# Hordeum vulgare M0WSS9 – Uncharacterized protein

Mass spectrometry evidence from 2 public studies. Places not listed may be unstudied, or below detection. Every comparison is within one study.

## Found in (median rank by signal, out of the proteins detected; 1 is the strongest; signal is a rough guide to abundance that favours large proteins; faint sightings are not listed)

  root tip	#710 of 3900 (1 study)
  root	#1300 of 1900 (1 study)

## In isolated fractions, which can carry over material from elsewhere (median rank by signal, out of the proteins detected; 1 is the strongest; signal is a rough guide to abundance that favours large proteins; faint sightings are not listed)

  root tip, chromosomes	#970 of 3400 (1 study)

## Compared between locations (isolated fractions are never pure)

  Hordeum vulgare; shoot vs root, untreated: quantified only in root control (n=3)